Title: Proteins in glucose-grown Zymomonas mobilis ZM4 cells expressing a Caulobacter β-glucosidase [1-216 of 1517]

Zymomonas mobilis is an ethanol-producing bacterium that ferments glucose through the Entner–Doudoroff pathway, but it cannot use cellobiose, the glucose disaccharide released from cellulose. This strain of Z. mobilis ZM4 carries a plasmid expressing a GH3 β-glucosidase from Caulobacter crescentus that can split cellobiose. Here the strain was grown in rich medium with glucose, without any adaptation to other sugars, and its cell pellets were analysed.

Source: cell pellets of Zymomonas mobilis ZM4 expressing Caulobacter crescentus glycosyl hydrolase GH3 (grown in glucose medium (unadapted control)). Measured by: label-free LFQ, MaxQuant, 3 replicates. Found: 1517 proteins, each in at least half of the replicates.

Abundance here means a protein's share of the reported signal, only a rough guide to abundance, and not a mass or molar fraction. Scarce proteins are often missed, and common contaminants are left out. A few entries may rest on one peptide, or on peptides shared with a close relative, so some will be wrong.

tuf (Elongation factor Tu): 22000 ppm; ZMO0152 (Pyruvate kinase): 20000 ppm; gap (Glyceraldehyde-3-phosphate dehydrogenase): 19000 ppm; pdc (Pyruvate decarboxylase): 18000 ppm; fusA (Elongation factor G): 15000 ppm; groEL (Chaperonin GroEL): 15000 ppm; pgk (Phosphoglycerate kinase): 13000 ppm; atpD (ATP synthase subunit beta): 12000 ppm; edd (Phosphogluconate dehydratase): 12000 ppm; rpoC (DNA-directed RNA polymerase subunit beta'): 11000 ppm; atpA (ATP synthase subunit alpha): 11000 ppm; zwf (Glucose-6-phosphate 1-dehydrogenase): 11000 ppm; dnaK (Chaperone protein DnaK): 10000 ppm; eno (Enolase): 10000 ppm; ZMO1798 (30S ribosomal protein S1): 9900 ppm; adhB (Alcohol dehydrogenase 2): 9800 ppm; tig (Trigger factor): 9700 ppm; gpmA (2,3-bisphosphoglycerate-dependent phosphoglycerate mutase): 9000 ppm.
rpoB (DNA-directed RNA polymerase subunit beta): 8800 ppm; rpsB (Small ribosomal subunit protein uS2): 8400 ppm; gfo (Glucose--fructose oxidoreductase): 7700 ppm; rpsD (Small ribosomal subunit protein uS4): 7400 ppm; ZMO0279 (Cold-shock DNA-binding domain protein): 7200 ppm; pgi (Glucose-6-phosphate isomerase): 7200 ppm; rpsC (Small ribosomal subunit protein uS3): 7100 ppm; ZMO0883: 6700 ppm; rplD (Large ribosomal subunit protein uL4): 6400 ppm; pnp (Polyribonucleotide nucleotidyltransferase): 6400 ppm; ZMO1354 (OmpA/MotB domain protein): 6200 ppm; eda (2-dehydro-3-deoxy-phosphogluconate aldolase): 5900 ppm; rpsG (Small ribosomal subunit protein uS7): 5900 ppm; ZMO1321: 5900 ppm; rpsE (Small ribosomal subunit protein uS5): 5800 ppm; rplL (Large ribosomal subunit protein bL12): 5600 ppm; rplY (Large ribosomal subunit protein bL25): 5500 ppm; rplA (Large ribosomal subunit protein uL1): 5400 ppm.
rplB (Large ribosomal subunit protein uL2): 5300 ppm; ZMO1424: 5200 ppm; glk (Glucokinase): 5100 ppm; rplC (Large ribosomal subunit protein uL3): 5100 ppm; hisD (Histidinol dehydrogenase): 4900 ppm; tsf (Elongation factor Ts): 4900 ppm; infB (Translation initiation factor IF-2): 4800 ppm; rplI (Large ribosomal subunit protein bL9): 4700 ppm; ilvC (Ketol-acid reductoisomerase (NADP(+))): 4700 ppm; ZMO1491 (Outer membrane protein beta-barrel domain-containing protein): 4500 ppm; frk (Fructokinase): 4300 ppm; ZMO1000: 4300 ppm; rpsP (Small ribosomal subunit protein bS16): 4200 ppm; ZMO1471: 4000 ppm; ZMO1891 (Threonine synthase): 4000 ppm; ZMO2002: 3900 ppm; ZMO0884: 3900 ppm; rplS (Large ribosomal subunit protein bL19): 3800 ppm.
rpsM (Small ribosomal subunit protein uS13): 3800 ppm; ZMO0166: 3800 ppm; ZMO0687 (Thiamine pyrophosphate protein TPP binding domain protein): 3800 ppm; rpsH (Small ribosomal subunit protein uS8): 3700 ppm; rplO (Large ribosomal subunit protein uL15): 3600 ppm; metK (S-adenosylmethionine synthase): 3600 ppm; ZMO1776 (Aminopeptidase): 3500 ppm; ZMO0342 (Aminotransferase): 3500 ppm; rplW (Large ribosomal subunit protein uL23): 3400 ppm; rpoA (DNA-directed RNA polymerase subunit alpha): 3400 ppm; rplF (Large ribosomal subunit protein uL6): 3300 ppm; ZMO1407: 3300 ppm; rplK (Large ribosomal subunit protein uL11): 3300 ppm; rplV (Large ribosomal subunit protein uL22): 3200 ppm; rplE (Large ribosomal subunit protein uL5): 3200 ppm; rplX (Large ribosomal subunit protein uL24): 3100 ppm; ZMO0408: 3100 ppm; rplQ (Large ribosomal subunit protein bL17): 3100 ppm.
ZMO1019 (Deoxyhypusine synthase-like protein): 3100 ppm; rpmE (Large ribosomal subunit protein bL31): 3000 ppm; groES (Co-chaperonin GroES): 3000 ppm; ZMO1113 (FAD-dependent pyridine nucleotide-disulfide oxidoreductase): 3000 ppm; ZMO1996: 2900 ppm; glyA (Serine hydroxymethyltransferase): 2900 ppm; rplN (Large ribosomal subunit protein uL14): 2900 ppm; alaS (Alanine--tRNA ligase): 2900 ppm; ZMO1490 (Outer membrane protein beta-barrel domain-containing protein): 2900 ppm; ZMO0973 (Hopanoid biosynthesis associated radical SAM protein HpnJ): 2800 ppm; ileS (Isoleucine--tRNA ligase): 2800 ppm; rplP (Large ribosomal subunit protein uL16): 2700 ppm; rplJ (Large ribosomal subunit protein uL10): 2700 ppm; ZMO0493 (Glutamine synthetase): 2600 ppm; atpG (ATP synthase gamma chain): 2600 ppm; gatA (Glutamyl-tRNA(Gln) amidotransferase subunit A): 2600 ppm; leuS (Leucine--tRNA ligase): 2500 ppm; argG (Argininosuccinate synthase): 2500 ppm.
ZMO1117 (Glutamate synthase [NADPH] large chain): 2500 ppm; ZMO0556: 2400 ppm; rpsF (Small ribosomal subunit protein bS6): 2400 ppm; gatB (Aspartyl/glutamyl-tRNA(Asn/Gln) amidotransferase subunit B): 2300 ppm; ZMO1309: 2300 ppm; ZMO1417 (DEAD/DEAH box helicase domain protein): 2300 ppm; rpsQ (Small ribosomal subunit protein uS17): 2300 ppm; rpsK (Small ribosomal subunit protein uS11): 2200 ppm; ZMO0339 (Phosphomannomutase): 2200 ppm; ZMO2004: 2200 ppm; ZMO0187 (Phospho-2-dehydro-3-deoxyheptonate aldolase): 2200 ppm; ZMO1519: 2200 ppm; ZMO0837: 2200 ppm; fhs (Formate--tetrahydrofolate ligase): 2200 ppm; ispG (4-hydroxy-3-methylbut-2-en-1-yl diphosphate synthase (flavodoxin)): 2100 ppm; adhA (Alcohol dehydrogenase 1): 2100 ppm; pheT (Phenylalanine--tRNA ligase beta subunit): 2100 ppm; ZMO0585: 2100 ppm.
ZMO1653 (Aspartokinase): 2100 ppm; ZMO1060 (Superoxide dismutase): 2100 ppm; ZMO1137 (Phosphoserine phosphatase): 2000 ppm; ZMO0193: 2000 ppm; pyrG (CTP synthase): 2000 ppm; ZMO0467 (Parvulin-like PPIase): 1900 ppm; aspS (Aspartate--tRNA(Asp/Asn) ligase): 1900 ppm; ZMO1478: 1900 ppm; ZMO0843: 1900 ppm; gltX2 (Glutamate--tRNA ligase 2): 1900 ppm; ZMO1496: 1800 ppm; thrS (Threonine--tRNA ligase): 1800 ppm; ZMO1107 (Transcriptional regulator, AsnC family): 1800 ppm; leuB (3-isopropylmalate dehydrogenase): 1800 ppm; ZMO0903: 1800 ppm; aroB (3-dehydroquinate synthase): 1800 ppm; rplR (Large ribosomal subunit protein uL18): 1800 ppm; rpmB (Large ribosomal subunit protein bL28): 1800 ppm.
ZMO0676: 1700 ppm; ZMO0662 (Adenylosuccinate lyase): 1700 ppm; valS (Valine--tRNA ligase): 1700 ppm; ZMO1347 (Aromatic amino acid beta-eliminating lyase/threonine aldolase): 1700 ppm; proS (Proline--tRNA ligase): 1700 ppm; gnl (Gluconolactonase): 1700 ppm; ZMO0724: 1700 ppm; ZMO1609 (Uncharacterized protein): 1700 ppm; ZMO2003: 1700 ppm; purA (Adenylosuccinate synthetase): 1700 ppm; guaA (GMP synthase [glutamine-hydrolyzing]): 1700 ppm; ZMO0980 (Beta sliding clamp): 1600 ppm; clpX (ATP-dependent Clp protease ATP-binding subunit ClpX): 1600 ppm; ZMO0611 (Flagellar hook protein FlgE): 1600 ppm; ZMO0874 (Hopanoid biosynthesis associated radical SAM protein HpnH): 1600 ppm; ZMO1732 (Alkyl hydroperoxide reductase C): 1600 ppm; ahcY (Adenosylhomocysteinase): 1600 ppm; ZMO0027: 1600 ppm.
ZMO1692 (Enoyl-[acyl-carrier-protein] reductase [NADH]): 1600 ppm; ZMO0704 (AMP-dependent synthetase and ligase): 1600 ppm; ZMO0244 (Histone family protein DNA-binding protein): 1500 ppm; ZMO1733 (Transcriptional regulator, LysR family): 1500 ppm; purC (Phosphoribosylaminoimidazole-succinocarboxamide synthase): 1500 ppm; purL (Phosphoribosylformylglycinamidine synthase subunit PurL): 1500 ppm; rpmA (Large ribosomal subunit protein bL27): 1500 ppm; ZMO1583: 1500 ppm; ZMO1694 (TonB-dependent receptor): 1500 ppm; ZMO1727 (Aminotransferase): 1400 ppm; ZMO1912: 1400 ppm; ZMO0913 (Branched-chain-amino-acid aminotransferase): 1400 ppm; ZMO1623: 1400 ppm; ZMO0722 (Endothelin-converting enzyme 1): 1400 ppm; ZMO1444: 1400 ppm; sucC (Succinate--CoA ligase [ADP-forming] subunit beta): 1400 ppm; ZMO1682 (Aminotransferase): 1400 ppm; frr (Ribosome-recycling factor): 1400 ppm.
ZMO0878: 1400 ppm; ZMO1039 (Ribonucleoside-diphosphate reductase): 1400 ppm; ZMO0247 (Heat shock protein HslVU, ATPase subunit HslU): 1400 ppm; ZMO1721 (Glyoxalase/bleomycin resistance protein/dioxygenase): 1400 ppm; ilvD (Dihydroxy-acid dehydratase): 1400 ppm; ZMO1075: 1400 ppm; ZMO1757 (Gluconokinase): 1400 ppm; ZMO1278 (3-oxoacyl-[acyl-carrier-protein] synthase 2): 1300 ppm; dxr (1-deoxy-D-xylulose 5-phosphate reductoisomerase): 1300 ppm; ZMO1557: 1300 ppm; ZMO2015 (ComF family protein): 1300 ppm; ZMO1468 (Uncharacterized protein): 1300 ppm; tolB (Tol-Pal system protein TolB): 1300 ppm; hisC (Histidinol-phosphate aminotransferase): 1300 ppm; ZMO0183: 1300 ppm; ZMO1109 (Tetratricopeptide repeat protein): 1300 ppm; ZMO0709: 1300 ppm; secA (Protein translocase subunit SecA): 1300 ppm.
ZMO0671: 1300 ppm; rpsR (Small ribosomal subunit protein bS18): 1300 ppm; ZMO1686 (tRNA synthetase class II (G H P and S)): 1200 ppm; ZMO1345 (Aminopeptidase N): 1200 ppm; ZMO1779 (Antibiotic biosynthesis monooxygenase): 1200 ppm; ZMO1771 (Iron-containing alcohol dehydrogenase): 1200 ppm; ZMO0735 (Biotin carboxylase): 1200 ppm; grpE (Protein GrpE): 1200 ppm; dapD (2,3,4,5-tetrahydropyridine-2,6-dicarboxylate N-succinyltransferase): 1200 ppm; ZMO0409: 1200 ppm; ZMO0329 (Inositol-1-monophosphatase): 1200 ppm; cysJ (Sulfite reductase [NADPH] flavoprotein alpha-component): 1200 ppm; ZMO0890: 1200 ppm; argH (Argininosuccinate lyase): 1100 ppm; ZMO1270 (8-amino-7-oxononanoate synthase): 1100 ppm; ZMO1570 (Formate acetyltransferase): 1100 ppm; ZMO0684 (CRISPR-associated protein, Csy3 family): 1100 ppm; ZMO0176 (Transketolase): 1100 ppm.
ZMO1879 (Delta-aminolevulinic acid dehydratase): 1100 ppm; ZMO1275 (Threonine dehydratase): 1100 ppm; ZMO1092: 1100 ppm; pdxH (Pyridoxine/pyridoxamine 5'-phosphate oxidase): 1100 ppm; ZMO1508: 1100 ppm; aroA (3-phosphoshikimate 1-carboxyvinyltransferase): 1100 ppm; rpmG (Large ribosomal subunit protein bL33): 1100 ppm; leuC (3-isopropylmalate dehydratase large subunit): 1100 ppm; ZMO0474: 1100 ppm; adk (Adenylate kinase): 1000 ppm; pdhB (Pyruvate dehydrogenase E1 component subunit beta): 1000 ppm; ZMO0021 (4Fe-4S ferredoxin-type domain-containing protein): 1000 ppm; ZMO1100 (Nucleotidyl transferase): 1000 ppm; ZMO0976 (Mutant aldo/keto reductase): 1000 ppm; ZMO0376: 1000 ppm; ZMO0543 (Aconitate hydratase A): 1000 ppm; clpP (ATP-dependent Clp protease proteolytic subunit): 1000 ppm; rplT (Large ribosomal subunit protein bL20): 1000 ppm.

The most abundant proteins are translation factors, chaperones and the enzymes of Zymomonas's fermentative route. These include glucokinase, glucose-6-phosphate dehydrogenase, phosphogluconate dehydratase, KDPG aldolase, the lower glycolytic enzymes, pyruvate decarboxylase and alcohol dehydrogenase 2. This fits the organism's very high glycolytic flux to ethanol.